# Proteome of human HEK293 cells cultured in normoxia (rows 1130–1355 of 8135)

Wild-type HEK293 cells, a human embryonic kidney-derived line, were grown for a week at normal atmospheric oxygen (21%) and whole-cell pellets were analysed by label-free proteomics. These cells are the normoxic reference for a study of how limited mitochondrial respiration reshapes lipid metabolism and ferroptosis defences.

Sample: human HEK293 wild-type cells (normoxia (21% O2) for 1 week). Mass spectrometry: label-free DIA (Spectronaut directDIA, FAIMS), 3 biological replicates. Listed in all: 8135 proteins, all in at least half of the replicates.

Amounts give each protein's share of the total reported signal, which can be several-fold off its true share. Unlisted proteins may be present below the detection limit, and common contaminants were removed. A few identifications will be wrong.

| gene name | description | amount (ppm) |
| --- | --- | --- |
| GSR | Glutathione reductase, mitochondrial | 140 |
| PPIE | Peptidyl-prolyl cis-trans isomerase E | 140 |
| DYNLRB1 | Dynein light chain roadblock-type 1 | 140 |
| SMARCA4 | SWI/SNF-related matrix-associated actin-dependent regulator of chromatin subfamily A member 4 | 140 |
| PSMD6 | 26S proteasome non-ATPase regulatory subunit 6 | 140 |
| MTHFD1L | Monofunctional C1-tetrahydrofolate synthase, mitochondrial | 140 |
| NMT1 | Glycylpeptide N-tetradecanoyltransferase 1 | 140 |
| RBM28 | RNA-binding protein 28 | 140 |
| FAF2 | FAS-associated factor 2 | 140 |
| CSNK2A1 | Casein kinase II subunit alpha | 140 |
| CEBPZ | CCAAT/enhancer-binding protein zeta | 140 |
| TFRC | Transferrin receptor protein 1 | 140 |
| HSP90AB4P | Putative heat shock protein HSP 90-beta 4 | 140 |
| AHSA1 | Activator of 90 kDa heat shock protein ATPase homolog 1 | 140 |
| KIF5B | Kinesin-1 heavy chain | 140 |
| EIF5B | Eukaryotic translation initiation factor 5B | 140 |
| EIF4H | Eukaryotic translation initiation factor 4H | 140 |
| DHRS7 | Dehydrogenase/reductase SDR family member 7 | 140 |
| SNX3 | Sorting nexin-3 | 140 |
| SARS1 | Serine--tRNA ligase, cytoplasmic | 140 |
| ANXA7 | Annexin A7 | 140 |
| IGF2R | Cation-independent mannose-6-phosphate receptor | 140 |
| SUCLG2 | Succinate--CoA ligase [GDP-forming] subunit beta, mitochondrial | 140 |
| NUP88 | Nuclear pore complex protein Nup88 | 140 |
| CORO1B | Coronin-1B | 140 |
| PRMT5 | Protein arginine N-methyltransferase 5 | 140 |
| DCTN2 | Dynactin subunit 2 | 140 |
| GLA | Alpha-galactosidase A | 130 |
| TCERG1 | Transcription elongation regulator 1 | 130 |
| GRHPR | Glyoxylate reductase/hydroxypyruvate reductase | 130 |
| NUCB2 | Nucleobindin-2 | 130 |
| LSS | Lanosterol synthase | 130 |
| THOC3 | THO complex subunit 3 | 130 |
| RRP9 | U3 small nucleolar RNA-interacting protein 2 | 130 |
| DHX30 | ATP-dependent RNA helicase DHX30 | 130 |
| TMEM11 | Transmembrane protein 11, mitochondrial | 130 |
| COMT | Catechol O-methyltransferase | 130 |
| PRPF3 | U4/U6 small nuclear ribonucleoprotein Prp3 | 130 |
| COPE | Coatomer subunit epsilon | 130 |
| PTPN1 | Tyrosine-protein phosphatase non-receptor type 1 | 130 |
| MRPS18B | Small ribosomal subunit protein mS40 | 130 |
| SRI | Sorcin | 130 |
| GNG12 | Guanine nucleotide-binding protein G(I)/G(S)/G(O) subunit gamma-12 | 130 |
| RPL37A | Large ribosomal subunit protein eL43 | 130 |
| RNMT | mRNA cap guanine-N(7) methyltransferase | 130 |
| OCIAD1 | OCIA domain-containing protein 1 | 130 |
| DRG1 | Developmentally-regulated GTP-binding protein 1 | 130 |
| GALNT2 | Polypeptide N-acetylgalactosaminyltransferase 2 | 130 |
| SULT1A1 | Sulfotransferase 1A1 | 130 |
| PWP2 | Periodic tryptophan protein 2 homolog | 130 |
| FARSA | Phenylalanine--tRNA ligase alpha subunit | 130 |
| CCAR1 | Cell division cycle and apoptosis regulator protein 1 | 130 |
| SYPL1 | Synaptophysin-like protein 1 | 130 |
| NUDT19 | Acyl-coenzyme A diphosphatase NUDT19 | 130 |
| CD59 | CD59 glycoprotein | 130 |
| ADSL | Adenylosuccinate lyase | 130 |
| DCXR | L-xylulose reductase | 130 |
| IDE | Insulin-degrading enzyme | 130 |
| ACSL4 | Long-chain-fatty-acid--CoA ligase 4 | 130 |
| NFU1 | NFU1 iron-sulfur cluster scaffold homolog, mitochondrial | 130 |
| APP | Amyloid-beta precursor protein | 130 |
| TMED2 | Transmembrane emp24 domain-containing protein 2 | 130 |
| UBE2K | Ubiquitin-conjugating enzyme E2 K | 130 |
| DUT | Deoxyuridine 5'-triphosphate nucleotidohydrolase, mitochondrial | 130 |
| SLC35B2 | Adenosine 3'-phospho 5'-phosphosulfate transporter 1 | 130 |
| CRTAP | Cartilage-associated protein | 130 |
| RTRAF | RNA transcription, translation and transport factor protein | 130 |
| SDF2L1 | Stromal cell-derived factor 2-like protein 1 | 130 |
| EXOSC6 | Exosome complex component MTR3 | 130 |
| SNW1 | SNW domain-containing protein 1 | 130 |
| VPS26A | Vacuolar protein sorting-associated protein 26A | 130 |
| EIF3H | Eukaryotic translation initiation factor 3 subunit H | 130 |
| AP1G1 | AP-1 complex subunit gamma-1 | 130 |
| RRP12 | RRP12-like protein | 130 |
| MTCH1 | Mitochondrial carrier homolog 1 | 130 |
| UQCRB | Cytochrome b-c1 complex subunit 7 | 130 |
| TST | Thiosulfate sulfurtransferase | 130 |
| NAMPT | Nicotinamide phosphoribosyltransferase | 130 |
| NAPA | Alpha-soluble NSF attachment protein | 130 |
| HMGA1 | High mobility group protein HMG-I/HMG-Y | 130 |
| CCDC47 | PAT complex subunit CCDC47 | 130 |
| RRM1 | Ribonucleoside-diphosphate reductase large subunit | 130 |
| CAPN2 | Calpain-2 catalytic subunit | 130 |
| CSDE1 | Cold shock domain-containing protein E1 | 130 |
| GBA1 | Lysosomal acid glucosylceramidase | 130 |
| STUB1 | E3 ubiquitin-protein ligase CHIP | 130 |
| REEP5 | Receptor expression-enhancing protein 5 | 130 |
| RHOT2 | Mitochondrial Rho GTPase 2 | 130 |
| RAP2C | Ras-related protein Rap-2c | 130 |
| SLC12A2 | Solute carrier family 12 member 2 | 130 |
| CYP51A1 | Lanosterol 14-alpha demethylase | 130 |
| NCLN | BOS complex subunit NCLN | 130 |
| VTA1 | Vacuolar protein sorting-associated protein VTA1 homolog | 130 |
| ALCAM | CD166 antigen | 130 |
| DAP3 | Small ribosomal subunit protein mS29 | 130 |
| NCBP1 | Nuclear cap-binding protein subunit 1 | 130 |
| RBM42 | RNA-binding protein 42 | 130 |
| MPC2 | Mitochondrial pyruvate carrier 2 | 130 |
| DNAJB1 | DnaJ homolog subfamily B member 1 | 130 |
| TUBB6 | Tubulin beta-6 chain | 130 |
| CIAPIN1 | Anamorsin | 130 |
| NUDT5 | ADP-sugar pyrophosphatase | 130 |
| CD2AP | CD2-associated protein | 130 |
| PPA2 | Inorganic pyrophosphatase 2, mitochondrial | 130 |
| GNL3 | Guanine nucleotide-binding protein-like 3 | 130 |
| PRCP | Lysosomal Pro-X carboxypeptidase | 120 |
| SUGP2 | SURP and G-patch domain-containing protein 2 | 120 |
| GDI1 | Rab GDP dissociation inhibitor alpha | 120 |
| NSFL1C | NSFL1 cofactor p47 | 120 |
| HMGB2 | High mobility group protein B2 | 120 |
| MAN2B1 | Lysosomal alpha-mannosidase | 120 |
| COIL | Coilin | 120 |
| RBM17 | Splicing factor 45 | 120 |
| GNG5 | Guanine nucleotide-binding protein G(I)/G(S)/G(O) subunit gamma-5 | 120 |
| NDUFB3 | NADH dehydrogenase [ubiquinone] 1 beta subcomplex subunit 3 | 120 |
| AARS2 | Alanine--tRNA ligase, mitochondrial | 120 |
| TM9SF3 | Transmembrane 9 superfamily member 3 | 120 |
| RECQL | ATP-dependent DNA helicase Q1 | 120 |
| LRPAP1 | Alpha-2-macroglobulin receptor-associated protein | 120 |
| PRPSAP2 | Phosphoribosyl pyrophosphate synthase-associated protein 2 | 120 |
| FDXR | NADPH:adrenodoxin oxidoreductase, mitochondrial | 120 |
| RAB35 | Ras-related protein Rab-35 | 120 |
| PRPF31 | U4/U6 small nuclear ribonucleoprotein Prp31 | 120 |
| URB2 | Unhealthy ribosome biogenesis protein 2 homolog | 120 |
| MSH2 | DNA mismatch repair protein Msh2 | 120 |
| BRI3BP | BRI3-binding protein | 120 |
| RHOT1 | Mitochondrial Rho GTPase 1 | 120 |
| ABCD3 | ATP-binding cassette sub-family D member 3 | 120 |
| COPZ1 | Coatomer subunit zeta-1 | 120 |
| PSMB5 | Proteasome subunit beta type-5 | 120 |
| PFDN2 | Prefoldin subunit 2 | 120 |
| MRPL15 | Large ribosomal subunit protein uL15m | 120 |
| EIF4G2 | Eukaryotic translation initiation factor 4 gamma 2 | 120 |
| HSDL1 | Inactive hydroxysteroid dehydrogenase-like protein 1 | 120 |
| ASCC3 | Activating signal cointegrator 1 complex subunit 3 | 120 |
| CLIC4 | Chloride intracellular channel protein 4 | 120 |
| CMPK1 | UMP-CMP kinase | 120 |
| COPG2 | Coatomer subunit gamma-2 | 120 |
| GNPDA1 | Glucosamine-6-phosphate deaminase 1 | 120 |
| ACOT1 | Acyl-coenzyme A thioesterase 1 | 120 |
| NDUFV2 | NADH dehydrogenase [ubiquinone] flavoprotein 2, mitochondrial | 120 |
| ATAD1 | Outer mitochondrial transmembrane helix translocase | 120 |
| ADSS2 | Adenylosuccinate synthetase isozyme 2 | 120 |
| GLG1 | Golgi apparatus protein 1 | 120 |
| AQR | RNA helicase aquarius | 120 |
| ENAH | Protein enabled homolog | 120 |
| SNTB2 | Beta-2-syntrophin | 120 |
| EMC2 | ER membrane protein complex subunit 2 | 120 |
| EIF3M | Eukaryotic translation initiation factor 3 subunit M | 120 |
| ERMP1 | Endoplasmic reticulum metallopeptidase 1 | 120 |
| FKBP8 | Peptidyl-prolyl cis-trans isomerase FKBP8 | 120 |
| MACROH2A2 | Core histone macro-H2A.2 | 120 |
| TMEM167A | Protein kish-A | 120 |
| NOP53 | Ribosome biogenesis protein NOP53 | 120 |
| PRPF38A | Pre-mRNA-splicing factor 38A | 120 |
| VAMP2 | Vesicle-associated membrane protein 2 | 120 |
| NSUN2 | RNA cytosine C(5)-methyltransferase NSUN2 | 120 |
| NUP160 | Nuclear pore complex protein Nup160 | 120 |
| RAB8A | Ras-related protein Rab-8A | 120 |
| SAMM50 | Sorting and assembly machinery component 50 homolog | 120 |
| ECI2 | Enoyl-CoA delta isomerase 2 | 120 |
| CHERP | Calcium homeostasis endoplasmic reticulum protein | 120 |
| ENY2 | Transcription and mRNA export factor ENY2 | 120 |
| FUNDC2 | FUN14 domain-containing protein 2 | 120 |
| PSMC6 | 26S proteasome regulatory subunit 10B | 120 |
| RPS23 | Small ribosomal subunit protein uS12 | 120 |
| SCO2 | Protein SCO2 homolog, mitochondrial | 120 |
| PYCR2 | Pyrroline-5-carboxylate reductase 2 | 120 |
| MRPL47 | Large ribosomal subunit protein uL29m | 120 |
| JPT2 | Jupiter microtubule associated homolog 2 | 120 |
| THOC1 | THO complex subunit 1 | 120 |
| PDCD6IP | Programmed cell death 6-interacting protein | 120 |
| ATP6V0D1 | V-type proton ATPase subunit d 1 | 120 |
| PGLS | 6-phosphogluconolactonase | 120 |
| DDX54 | ATP-dependent RNA helicase DDX54 | 120 |
| RFC4 | Replication factor C subunit 4 | 120 |
| MRPL17 | Large ribosomal subunit protein bL17m | 120 |
| CASK | Peripheral plasma membrane protein CASK | 120 |
| PTRHD1 | Putative peptidyl-tRNA hydrolase PTRHD1 | 120 |
| GNAI3 | Guanine nucleotide-binding protein G(i) subunit alpha-3 | 120 |
| KLC1 | Kinesin light chain 1 | 120 |
| LPCAT1 | Lysophosphatidylcholine acyltransferase 1 | 120 |
| LSM14A | Protein LSM14 homolog A | 120 |
| TMED4 | Transmembrane emp24 domain-containing protein 4 | 120 |
| IGF2BP2 | Insulin-like growth factor 2 mRNA-binding protein 2 | 120 |
| P3H1 | Prolyl 3-hydroxylase 1 | 120 |
| CPNE8 | Copine-8 | 120 |
| NAPG | Gamma-soluble NSF attachment protein | 120 |
| QKI | KH domain-containing RNA-binding protein QKI | 120 |
| MRPL49 | Large ribosomal subunit protein mL49 | 120 |
| BCAT2 | Branched-chain-amino-acid aminotransferase, mitochondrial | 120 |
| FDFT1 | Squalene synthase | 110 |
| RPS15 | Small ribosomal subunit protein uS19 | 110 |
| TES | Testin | 110 |
| TTLL12 | Tubulin--tyrosine ligase-like protein 12 | 110 |
| SRP68 | Signal recognition particle subunit SRP68 | 110 |
| OTUB1 | Ubiquitin thioesterase OTUB1 | 110 |
| TOMM70 | Mitochondrial import receptor subunit TOM70 | 110 |
| NDUFAF3 | NADH dehydrogenase [ubiquinone] 1 alpha subcomplex assembly factor 3 | 110 |
| SPTLC1 | Serine palmitoyltransferase 1 | 110 |
| GAA | Lysosomal alpha-glucosidase | 110 |
| NDUFB11 | NADH dehydrogenase [ubiquinone] 1 beta subcomplex subunit 11, mitochondrial | 110 |
| UBAP2L | Ubiquitin-associated protein 2-like | 110 |
| STAG2 | Cohesin subunit SA-2 | 110 |
| TM9SF2 | Transmembrane 9 superfamily member 2 | 110 |
| MRPL3 | Large ribosomal subunit protein uL3m | 110 |
| TMED7 | Transmembrane emp24 domain-containing protein 7 | 110 |
| PIGK | GPI-anchor transamidase | 110 |
| KIF2A | Kinesin-like protein KIF2A | 110 |
| AK4 | Adenylate kinase 4, mitochondrial | 110 |
| BAG6 | Large proline-rich protein BAG6 | 110 |
| VRK1 | Serine/threonine-protein kinase VRK1 | 110 |
| PPIH | Peptidyl-prolyl cis-trans isomerase H | 110 |
| DHX16 | Pre-mRNA-splicing factor ATP-dependent RNA helicase DHX16 | 110 |
| EXOSC4 | Exosome complex component RRP41 | 110 |
| UFM1 | Ubiquitin-fold modifier 1 | 110 |
| PLRG1 | Pleiotropic regulator 1 | 110 |
| HEATR1 | HEAT repeat-containing protein 1 | 110 |
| HSPA4L | Heat shock 70 kDa protein 4L | 110 |
| TXNRD1 | Thioredoxin reductase 1, cytoplasmic | 110 |
| PSMD14 | 26S proteasome non-ATPase regulatory subunit 14 | 110 |
| TIMM13 | Mitochondrial import inner membrane translocase subunit Tim13 | 110 |
| MRPL44 | Large ribosomal subunit protein mL44 | 110 |
| SRRM1 | Serine/arginine repetitive matrix protein 1 | 110 |
| NUCB1 | Nucleobindin-1 | 110 |
| CDK5RAP3 | CDK5 regulatory subunit-associated protein 3 | 110 |